## Gab3 – GRB2-associated-binding protein 3 in Mus musculus [Q8BSM5]

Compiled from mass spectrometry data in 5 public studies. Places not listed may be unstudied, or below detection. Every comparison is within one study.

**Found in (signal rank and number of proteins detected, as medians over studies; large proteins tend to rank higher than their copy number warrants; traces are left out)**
• femur: rank 530 of 6200 (1 study)
• pelvis: rank 610 of 6100 (1 study)
• forearm bone: rank 710 of 6400 (1 study)
• γδT17 cells: rank 2200 of 6100 (1 study)

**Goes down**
• postnatal day 5 vs day 2 — oocytes isolated from mouse ovaries — 4.3× (n=6)

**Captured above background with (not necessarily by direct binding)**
• PSD95 intrabody-TurboID vs control TurboID, wild-type mice, 1 month — biotinylated proteins captured from hippocampal CA1 pyramidal neurons of mice — quantified only in WT 1m PSD95 (n=4)
• PSD95 intrabody-TurboID vs control TurboID, AppNL-G-F mice, 1 month — biotinylated proteins captured from hippocampal CA1 pyramidal neurons of mice — quantified only in APP 1m PSD95 (n=4)
• PSD95 intrabody-TurboID vs control TurboID, wild-type mice, 6 months — biotinylated proteins captured from hippocampal CA1 pyramidal neurons of mice — quantified only in WT 6m PSD95 (n=4)
• PSD95 intrabody-TurboID vs control TurboID, AppNL-G-F mice, 6 months — biotinylated proteins captured from hippocampal CA1 pyramidal neurons of mice — quantified only in APP 6m PSD95 (n=4); this study has 2 more such comparisons

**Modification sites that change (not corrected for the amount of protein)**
• Y569 phosphotyrosine (Q8BSM5): Fgfr2 lacking exon 18 vs full-length Fgfr2 — mouse NMuMG mammary epithelial cells stably expressing the indicated construct — 1.8× lower (n=3)